## Rnf216 – Protein Rnf216 in Rattus norvegicus [D3ZU60]

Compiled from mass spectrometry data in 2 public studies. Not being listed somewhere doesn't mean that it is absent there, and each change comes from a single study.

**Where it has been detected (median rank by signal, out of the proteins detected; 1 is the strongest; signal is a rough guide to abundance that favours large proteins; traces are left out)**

INS-1E cells  #6700 of 10000 (1 study)

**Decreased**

rat INS-1E insulinoma cells; thapsigargin 200 nM (16 h) vs untreated: 1.4x (n=2)
rat INS-1E insulinoma cells; thapsigargin 200 nM (24 h) vs untreated: 1.5x (n=2)